Title: CYN (Cyanate hydratase), Triticum aestivum [A0A3B5ZS22]

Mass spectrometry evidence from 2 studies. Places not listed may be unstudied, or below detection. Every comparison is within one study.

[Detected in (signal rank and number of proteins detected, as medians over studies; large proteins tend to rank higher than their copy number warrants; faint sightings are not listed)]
* root | #960 of 6100 (1 study)
* leaf | #2000 of 4100 (1 study)

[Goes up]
* drought (20% PEG-6000, 8 days) vs control, in leaves of hydroponically grown wheat seedlings (cultivar Leningradskaya 6): 1.4x (n=3)